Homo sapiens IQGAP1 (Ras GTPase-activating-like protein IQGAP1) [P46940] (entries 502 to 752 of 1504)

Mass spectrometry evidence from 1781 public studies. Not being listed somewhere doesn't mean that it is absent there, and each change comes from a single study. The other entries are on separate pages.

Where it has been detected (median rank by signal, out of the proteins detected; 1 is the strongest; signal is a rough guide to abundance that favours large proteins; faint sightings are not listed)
• T24 cells  rank 220 of 3000 (3 studies, 110 to 550)
• visceral adipose tissue  rank 200 of 2300 (3 studies, 180 to 380)
• differentiated neural progenitor cells  rank 320 of 5900 (1 study)
• NCI-H2030 cells  rank 310 of 5600 (2 studies, 260 to 360)
• iPSC-derived neural cells  rank 380 of 8300 (1 study)
• SK-HEP-1 cells  rank 250 of 3600 (1 study)
• CD8+ CAR-T cells  rank 340 of 6400 (1 study)
• coronary artery  rank 130 of 880 (1 study)
• colon organoids  rank 250 of 3300 (3 studies, 20 to 310)
• lung alveoli  rank 180 of 1700 (1 study)
• AGS cells  rank 310 of 5300 (3 studies, 170 to 340)
• H4 cells  rank 310 of 5100 (1 study)
• naive B cells  rank 250 of 3300 (2 studies, 88 to 400)
• Hs 766T cells  rank 210 of 2400 (2 studies, 180 to 240)
• iPSC-derived endothelial cells  rank 350 of 6700 (1 study)
• MCF10A cells  rank 250 of 3400 (11 studies, middle half 100 to 320)
• alveoli  rank 160 of 1400 (1 study)
• MDA-MB-415 cells  rank 270 of 4000 (1 study)
• mature monocyte-derived dendritic cells (Homo sapiens with human herpesvirus 2)  rank 270 of 3800 (1 study)
• SK-N-SH cells (Homo sapiens with West Nile virus)  rank 250 of 3200 (1 study)
• Caki-2 cells  rank 200 of 2100 (2 studies, 130 to 270)
• DAOY cells  rank 340 of 5900 (2 studies, 270 to 400)
• coronary artery endothelial cells  rank 270 of 3900 (4 studies, 28 to 930)
• head and neck squamous cell carcinoma tumor  rank 420 of 9200 (1 study)
• brain endothelial cells  rank 410 of 8500 (1 study)
• dermis  rank 210 of 2300 (3 studies, 82 to 230)
• MD55A3 cells  rank 390 of 7700 (1 study)
• MOLM-13 cells  rank 310 of 4800 (4 studies, 96 to 690)
• H1299 cells  rank 380 of 7300 (3 studies, 180 to 460)
• tumor interstitial fluid  rank 170 of 1400 (2 studies, 97 to 230)
• endometrial organoids  rank 150 of 1100 (1 study)
• pancreatic cancer cells  rank 360 of 6300 (3 studies, 240 to 370)
• epidermal keratinocytes  rank 240 of 2900 (3 studies, 95 to 250)
• bone marrow leukemic blasts  rank 210 of 2200 (1 study)
• AC16 cells  rank 370 of 6500 (2 studies, 270 to 460)
• amnion  rank 210 of 2100 (1 study)
• pancreatic β-like cell spheroids  rank 220 of 2400 (1 study)
• monocyte-derived mature dendritic cells (Homo sapiens with Human alphaherpesvirus 2)  rank 280 of 3900 (1 study)
• glomerulus  rank 170 of 1400 (5 studies, 70 to 380)
• RPMI-8226 cells  rank 320 of 4900 (3 studies, 50 to 480)
• epidermis of skin equivalent  rank 280 of 3700 (1 study)
• subcutaneous adipose tissue  rank 260 of 3100 (4 studies, 200 to 530)
• MM.1S cells  rank 350 of 5600 (8 studies, middle half 85 to 500)
• KM12SM cells  rank 380 of 6700 (1 study)
• BEAS-2B cells  rank 230 of 2500 (3 studies, 210 to 480)
• chronic lymphocytic leukemia cells  rank 290 of 3800 (3 studies, 65 to 380)
• distal colon  rank 180 of 1600 (1 study)
• embryonic stem cells  rank 390 of 7100 (6 studies, 150 to 840)
• placenta  rank 190 of 1600 (3 studies, 47 to 190)
• OE33 cells  rank 320 of 4600 (2 studies, 120 to 520)
• testicular peritubular cells  rank 240 of 2600 (2 studies, 110 to 370)
• MNT-1 cells  rank 360 of 5800 (2 studies, 84 to 640)
• proximal colon  rank 190 of 1600 (1 study)
• SK-N-SH cells  rank 270 of 3300 (1 study)
• muscle-tendon tissue  rank 260 of 3000 (1 study)
• skull bone marrow  rank 320 of 4300 (1 study)
• NCM460 cells  rank 180 of 1300 (1 study)
• nucleus pulposus  rank 140 of 830 (1 study)
• PC-3 and PC-3M cells  rank 250 of 2600 (1 study)
• HSB-2 cells  rank 280 of 3300 (1 study)
• NB1 cells  rank 440 of 8300 (2 studies, 170 to 710)
• Jurkat cells  rank 370 of 5900 (18 studies, middle half 270 to 600)
• tear fluid  rank 240 of 2400 (7 studies, 58 to 620)
• CaOV3 cells  rank 350 of 5000 (1 study)
• LS174T cells  rank 340 of 4700 (2 studies, 220 to 460)
• temporal artery  rank 320 of 4200 (1 study)
• umbilical vein endothelial cells  rank 320 of 4100 (6 studies, 110 to 640)
• thyroid gland  rank 310 of 4000 (3 studies, 70 to 320)
• PSN1 cells  rank 470 of 8900 (1 study)
• intestinal organoid monolayers (Homo sapiens with microbial community)  rank 400 of 6300 (1 study)
• right atrium  rank 360 of 5200 (2 studies, 250 to 480)
• anus  rank 250 of 2600 (1 study)
• hESC-derived organoids  rank 430 of 7200 (1 study)
• vertebra bone marrow  rank 380 of 5400 (1 study)
• breast lobules  rank 150 of 900 (1 study)
• aortic smooth muscle cells  rank 370 of 5300 (1 study)
• A431 cells  rank 400 of 6200 (4 studies, 190 to 550)
• prostate tumor orthograft (Homo sapiens with Mus musculus)  rank 280 of 3000 (1 study)
• SK-BR-3 cells  rank 380 of 5600 (3 studies, 61 to 690)
• RD cells  rank 450 of 7700 (2 studies, 440 to 470)
• exocrine pancreas  rank 390 of 5800 (2 studies, 380 to 400)
• SK-OV-3 cells  rank 320 of 3900 (5 studies, 50 to 610)
• LNCaP AI cells  rank 430 of 6700 (1 study)
• epithelial cells  rank 280 of 2900 (1 study)
• hepatocyte-like cells  rank 300 of 3300 (1 study)
• NCI-H660 cells  rank 510 of 9500 (1 study)
• Ramos cells  rank 360 of 4500 (5 studies, 160 to 700)
• melanoma  rank 460 of 7300 (3 studies, 110 to 570)
• cerebral thrombus  rank 120 of 530 (1 study)
• HMy2.C1R cells  rank 470 of 7700 (1 study)
• wound fluid  rank 150 of 750 (1 study)
• monocyte-derived mature dendritic cells  rank 340 of 3900 (1 study)
• HEK293A cells  rank 360 of 4400 (1 study)
• A549-ACE2 cells (Homo sapiens with Severe acute respiratory syndrome-related coronavirus)  rank 410 of 5700 (1 study)
• anterior lens capsule  rank 400 of 5500 (1 study)
• HEL92.1.7 cells  rank 420 of 5800 (1 study)
• SUIT-2 cells  rank 260 of 2300 (2 studies, 250 to 280)
• left atrium  rank 400 of 5300 (1 study)
• SW480 cells  rank 450 of 6500 (9 studies, middle half 280 to 540)
• MelJuSo cells  rank 400 of 5000 (2 studies, 93 to 700)
• induced pluripotent stem cells  rank 470 of 7000 (20 studies, middle half 240 to 800)
• meninges  rank 300 of 2800 (2 studies, 270 to 320)
• synovial fibroblasts  rank 360 of 4100 (2 studies, 32 to 690)
• occipital artery  rank 370 of 4200 (1 study)
• sputum  rank 210 of 1400 (4 studies, 88 to 300)
• Caco-2 cells  rank 380 of 4500 (7 studies, 62 to 850)
• glomeruli  rank 330 of 3400 (2 studies, 240 to 420)
• bone marrow  rank 350 of 3800 (2 studies, 280 to 430)
• intervertebral disc  rank 220 of 1400 (1 study)
• DLD-1 cells  rank 360 of 3800 (9 studies, middle half 280 to 530)
• iPSC-derived cardiac cells  rank 480 of 6800 (1 study)
• neuroepithelial stem cells  rank 330 of 3200 (1 study)
• inner annulus fibrosus  rank 180 of 970 (1 study)
• MV4-11 cells  rank 470 of 6300 (6 studies, 150 to 1200)
• HEK293T cells (Homo sapiens with Severe acute respiratory syndrome coronavirus 2)  rank 430 of 5200 (1 study)
• kidney tubules  rank 420 of 5000 (1 study)
• HCC1937 cells  rank 380 of 4100 (1 study)
• T-ALL cells  rank 410 of 4800 (2 studies, 360 to 460)
• ReN-derived astrocytes  rank 290 of 2300 (1 study)
• adrenal gland  rank 470 of 6300 (3 studies, 380 to 500)
• lung airway cells  rank 230 of 1500 (1 study)
• dermal interstitial fluid  rank 210 of 1300 (1 study)
• PEER cells  rank 350 of 3400 (1 study)
• cytotrophoblast progenitor cells  rank 320 of 2900 (1 study)
• lymphoma cell lines  rank 570 of 9100 (1 study)
• pancreatic stellate cells  rank 310 of 2600 (2 studies, 120 to 500)
• iPSC-derived podocytes  rank 350 of 3400 (1 study)
• myotubes  rank 300 of 2500 (3 studies, 190 to 610)
• CCRF-CEM cells  rank 370 of 3600 (1 study)
• OV81.2 cells  rank 520 of 7200 (1 study)
• QH cells  rank 360 of 3500 (1 study)
• VCaP cells  rank 480 of 6300 (2 studies, 320 to 640)
• bronchoalveolar lavage fluid  rank 260 of 1800 (5 studies, 160 to 290)
• colon cancer cells  rank 480 of 6100 (1 study)
• terminal ileum  rank 240 of 1500 (1 study)
• patient-derived glioblastoma cells  rank 400 of 4100 (1 study)
• tear fluid and conjunctival cells  rank 200 of 1100 (1 study)
• T cells  rank 380 of 3700 (7 studies, 94 to 780)
• MDA-MB-436 cells  rank 250 of 1600 (1 study)
• Huh7 cells  rank 510 of 6500 (14 studies, middle half 270 to 840)
• MEG-01 cells  rank 540 of 7300 (2 studies, 490 to 590)
• tumor-associated macrophages  rank 430 of 4700 (2 studies, 30 to 830)
• SNU-475 cells  rank 200 of 1000 (1 study)
• mature scar  rank 240 of 1400 (1 study)
• Huh1 cells  rank 490 of 5900 (2 studies, 82 to 900)
• OVCAR-3 cells  rank 550 of 7300 (3 studies, 500 to 980)
• mature monocyte-derived dendritic cells  rank 400 of 3800 (1 study)
• OVCAR-8 cells  rank 510 of 6000 (3 studies, 38 to 680)
• MCF7-TR cells  rank 230 of 1300 (1 study)
• SH-SY5Y cells  rank 550 of 7100 (16 studies, middle half 440 to 1200)
• skin tumor  rank 390 of 3500 (2 studies, 180 to 590)
• kidney  rank 360 of 3000 (9 studies, middle half 230 to 520)
• Hs68 cells  rank 220 of 1200 (1 study)
• JHOC-5 cells  rank 550 of 6900 (2 studies, 520 to 580)
• sonicate fluid  rank 290 of 1900 (2 studies, 100 to 470)
• BT12 cells  rank 320 of 2400 (1 study)
• gingival crevicular fluid (Homo sapiens with microbial community)  rank 330 of 2500 (1 study)
• jaw bone  rank 91 of 190 (1 study)
• cervix  rank 140 of 460 (1 study)
• HEK293T cells  rank 480 of 5100 (48 studies, middle half 340 to 710)
• Caki-1 cells  rank 320 of 2200 (3 studies, 140 to 430)
• 1411H cells  rank 310 of 2100 (1 study)
• prostate  rank 340 of 2500 (4 studies, 260 to 390)
• medulloblastoma  rank 600 of 7700 (2 studies, 440 to 750)
• nasal secretions  rank 260 of 1400 (1 study)
• NP/inner annulus fibrosus  rank 220 of 990 (1 study)
• B cells  rank 370 of 2900 (3 studies, 46 to 730)
• sweat  rank 210 of 920 (2 studies, 160 to 260)
• EGI-1 cells  rank 530 of 5800 (1 study)
• thyroid  rank 310 of 1900 (3 studies, 200 to 590)
• lymph node perfusate  rank 270 of 1500 (1 study)
• PANC-1 and stellate cell co-culture  rank 330 of 2200 (1 study)
• liver spheroids  rank 550 of 5900 (1 study)
• HMC3 cells  rank 640 of 8100 (2 studies, 500 to 780)
• HSC-6 cells  rank 410 of 3200 (1 study)
• colorectal cancer organoids  rank 490 of 4600 (4 studies, 22 to 680)
• iPSC-derived cardiomyocyte differentiation culture  rank 480 of 4400 (1 study)
• LN-18 cells  rank 340 of 2300 (1 study)
• SK-MEL-239 cells  rank 500 of 4700 (1 study)
• HMEC-1 cells  rank 420 of 3300 (1 study)
• KURAMOCHI cells  rank 520 of 5100 (1 study)
• UMRC-2 cells  rank 360 of 2400 (1 study)
• NT2 cells  rank 570 of 6100 (2 studies, 500 to 650)
• HEK293 cells  rank 530 of 5300 (54 studies, middle half 340 to 830)
• Merkel cell carcinoma xenograft tumor (Homo sapiens with Mus musculus)  rank 760 of 11000 (1 study)
• IMR-90 cells  rank 640 of 7500 (1 study)
• OMM2.3 cells  rank 430 of 3300 (1 study)
• adipose-derived stem cells  rank 410 of 3100 (1 study)
• oral squamous cell carcinoma tissue  rank 310 of 1700 (1 study)
• stratum corneum  rank 440 of 3500 (1 study)
• alveolar type 2 epithelial cells  rank 380 of 2600 (1 study)
• aortic valve  rank 460 of 3800 (1 study)
• thrombus  rank 310 of 1800 (2 studies, 240 to 390)
• OPM-2 cells  rank 680 of 8100 (1 study)
• AML cells  rank 570 of 5800 (4 studies, 44 to 690)
• SK-MEL-2 cells  rank 610 of 6600 (1 study)
• CD4+ CAR-T cells  rank 540 of 5100 (1 study)
• OVSAHO cells  rank 540 of 5000 (1 study)
• femoral artery  rank 460 of 3600 (1 study)
• saliva (microbial community with Homo sapiens)  rank 260 of 1100 (1 study)
• prostate cancer cells  rank 520 of 4500 (4 studies, 300 to 850)
• abdominal aorta  rank 190 of 600 (1 study)
• HAP1 cells  rank 660 of 7000 (12 studies, middle half 190 to 920)
• mural thrombus  rank 330 of 1700 (1 study)
• kidney stone  rank 160 of 400 (1 study)
• H9 embryonic stem cells  rank 530 of 4600 (1 study)
• mobilized peripheral blood CD34+ cells  rank 730 of 8300 (1 study)
• leukemic stem/progenitor cells  rank 710 of 7800 (1 study)
• gingival crevicular fluid  rank 240 of 880 (1 study)
• H1975 cells  rank 440 of 3000 (1 study)
• trophectoderm-like cells  rank 760 of 8600 (1 study)
• AMO-1 cells  rank 510 of 3900 (2 studies, 380 to 650)
• prostate tumor xenograft  rank 320 of 1500 (1 study)
• epiretinal membrane  rank 280 of 1200 (1 study)
• OE19 cells  rank 470 of 3200 (1 study)
• H460 cells  rank 570 of 4800 (2 studies, 400 to 740)
• LNCaP cells  rank 580 of 5000 (8 studies, middle half 460 to 880)
• tubulointerstitium  rank 300 of 1300 (1 study)
• Flp-In T-REx 293 cells  rank 760 of 8300 (1 study)
• OMM2.5 cells  rank 480 of 3400 (1 study)
• olfactory mucosa  rank 480 of 3300 (1 study)
• MUTZ-3 cells  rank 540 of 4200 (1 study)
• bile duct  rank 440 of 2800 (2 studies, 400 to 480)
• SK-N-BE(2) cells (Homo sapiens with Human alphaherpesvirus 3)  rank 630 of 5600 (1 study)
• LP-1 cells  rank 760 of 8100 (1 study)
• B-ALL cells  rank 360 of 1800 (1 study)
• medulloblastoma tumor  rank 780 of 8300 (1 study)
• appendix  rank 380 of 2000 (1 study)
• carotid artery  rank 300 of 1200 (2 studies, 190 to 410)
• intrahepatic cholangiocarcinoma cell lines  rank 450 of 2700 (1 study)
• T-REx-293 cells  rank 740 of 7100 (2 studies, 190 to 1300)
• CA1 region of hippocampus  rank 640 of 5300 (1 study)
• iPSC-derived skeletal muscle cells  rank 300 of 1200 (1 study)
• vertebral bone marrow  rank 250 of 760 (1 study)
• K562 cells  rank 690 of 5900 (24 studies, middle half 320 to 830)
• OSU-CLL cells  rank 260 of 840 (1 study)
• jejunal mucosa  rank 730 of 6400 (1 study)
• EBC-1 cells  rank 640 of 5000 (2 studies, 440 to 850)
• ovary  rank 550 of 3600 (2 studies, 470 to 630)
• HCC827 cells  rank 620 of 4500 (2 studies, 220 to 1000)
• arterial media  rank 240 of 670 (1 study)
• RT-112 cells  rank 470 of 2600 (2 studies, 41 to 900)
• high-grade glioma  rank 540 of 3500 (2 studies, 300 to 780)
• SW1463 cells  rank 860 of 8600 (1 study)
• sural nerve  rank 280 of 920 (1 study)
• liver  rank 640 of 4700 (20 studies, middle half 360 to 1100)
• ES-2 cells  rank 660 of 4800 (1 study)
• saliva  rank 260 of 750 (12 studies, middle half 170 to 300)
• sperm  rank 610 of 4000 (7 studies, 89 to 1500)
• RH36 cells  rank 630 of 4300 (1 study)
• peritoneum  rank 170 of 320 (1 study)